# Polar acidic metabolites in normal human thyroid tissue (HILIC, negative mode)

Surgically removed normal thyroid tissue, matched to patients with oncocytic (Hürthle cell) thyroid tumors, was frozen, homogenized in water and extracted with methanol. Negative-mode hydrophilic interaction LC-MS captures sugars, organic acids, nucleotides and other anionic metabolites of central carbon metabolism.

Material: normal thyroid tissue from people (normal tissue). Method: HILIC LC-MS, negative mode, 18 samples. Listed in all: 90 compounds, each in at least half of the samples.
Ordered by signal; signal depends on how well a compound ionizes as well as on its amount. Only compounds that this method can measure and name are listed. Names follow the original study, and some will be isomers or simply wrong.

| rank | molecule | found in |
| --- | --- | --- |
| 1 | Hexose | 18/18 |
| 2 | Inositol | 18/18 |
| 3 | Uridine | 18/18 |
| 4 | Guanine | 18/18 |
| 5 | Citric acid or Isocitric acid | 18/18 |
| 6 | 2-Hydroxyglutaric acid | 18/18 |
| 7 | Succinic acid | 18/18 |
| 8 | Sucrose or Lactose or Trehalose | 18/18 |
| 9 | Inosine | 18/18 |
| 10 | 3-Phosphoglyceric acid | 18/18 |
| 11 | Propionic acid | 18/18 |
| 12 | Taurine | 18/18 |
| 13 | Hypoxanthine | 18/18 |
| 14 | Malic acid | 18/18 |
| 15 | Uracil | 18/18 |
| 16 | Hippuric acid | 16/18 |
| 17 | Fumaric acid or Maleic acid | 18/18 |
| 18 | 3-Methylxanthine | 15/18 |
| 19 | 2-Phosphoglyceric acid | 18/18 |
| 20 | Suberic acid | 18/18 |
| 21 | Levulinic acid | 17/18 |
| 22 | Xanthine | 18/18 |
| 23 | Aconitic acid | 18/18 |
| 24 | Lactic acid | 18/18 |
| 25 | Erythronic acid or Threonic acid | 18/18 |
| 26 | Succinyladenosine | 17/18 |
| 27 | Pantothenic acid | 18/18 |
| 28 | gamma-Linolenic acid | 18/18 |
| 29 | Sorbitol | 18/18 |
| 30 | Glutamic acid | 18/18 |
| 31 | Guanosine | 18/18 |
| 32 | Uric acid | 17/18 |
| 33 | Xylose | 18/18 |
| 34 | Hexose phosphate | 18/18 |
| 35 | Aspartic acid | 18/18 |
| 36 | Adonitol or Arabitol | 18/18 |
| 37 | Glyceric acid | 18/18 |
| 38 | N-Acetylserine | 18/18 |
| 39 | Glutathione | 18/18 |
| 40 | Glycocholic acid | 18/18 |
| 41 | Phenylacetylglutamine | 18/18 |
| 42 | Oxalic acid | 18/18 |
| 43 | Glutathione disulfide | 16/18 |
| 44 | Quinic acid | 18/18 |
| 45 | Hydroxybutyric acid or Hydroxyisobutyric acid | 18/18 |
| 46 | 3-Methyl-2-oxovaleric acid or 4-Methyl-2-oxovaleric acid | 18/18 |
| 47 | N-Acetylalanine | 18/18 |
| 48 | Mesaconic acid | 18/18 |
| 49 | Anhydroglucose | 18/18 |
| 50 | Thymine | 18/18 |
| 51 | 3-Hydroxydecanoic acid | 18/18 |
| 52 | N-Acetylglutamic acid | 18/18 |
| 53 | FMN | 11/18 |
| 54 | Adenine | 18/18 |
| 55 | Indoxyl sulfate | 18/18 |
| 56 | CMPF | 18/18 |
| 57 | Hexose bisphosphate | 18/18 |
| 58 | Riboflavin | 16/18 |
| 59 | Caprylic acid | 18/18 |
| 60 | Glycodeoxycholic acid or Glycochenodeoxycholic acid | 18/18 |
| 61 | 2-Hydroxy-3-methylbutyric acid or Hydroxyisovaleric acid | 18/18 |
| 62 | Glucuronic acid | 18/18 |
| 63 | Malonic acid | 18/18 |
| 64 | Sebacic acid | 18/18 |
| 65 | 4-Hydroxybenzaldehyde | 18/18 |
| 66 | 3-Methyladipic acid or Pimelic acid | 18/18 |
| 67 | 4-Pyridoxic acid | 18/18 |
| 68 | 2-Hydroxy-3-methylvaleric acid or Hydroxyisocaproic acid | 18/18 |
| 69 | Adipic acid or Methylglutaric acid | 18/18 |
| 70 | 6-Phosphogluconic acid | 18/18 |
| 71 | 3-(3-Hydroxyphenyl)propionic acid | 18/18 |
| 72 | Salicylic acid | 18/18 |
| 73 | 2-Aminobutyric acid | 18/18 |
| 74 | 2-Hydroxyoctanoic acid | 18/18 |
| 75 | Imidazole lactic acid | 18/18 |
| 76 | 2-Oxoisovaleric acid | 18/18 |
| 77 | Glycerol 3-phosphate | 18/18 |
| 78 | Pentose phosphate | 18/18 |
| 79 | 1-Methyluric acid | 15/18 |
| 80 | Homovanillic acid | 16/18 |
| 81 | 3-Methylhistidine | 18/18 |
| 82 | N-Acetylcarnosine | 18/18 |
| 83 | Phosphoenolpyruvic acid | 17/18 |
| 84 | Cystine | 15/18 |
| 85 | Cys-Gly disulfide | 15/18 |
| 86 | 2-Aminoadipic acid | 18/18 |
| 87 | Phenyllactic acid | 18/18 |
| 88 | AMP | 16/18 |
| 89 | Orotic acid | 16/18 |
| 90 | Methylcysteine | 16/18 |

Hexose, inositol and uridine are the most intense signals, and citrate, succinate, malate and fumarate represent the citric acid cycle. 2-Hydroxyglutaric acid is measured without separating its two enantiomers.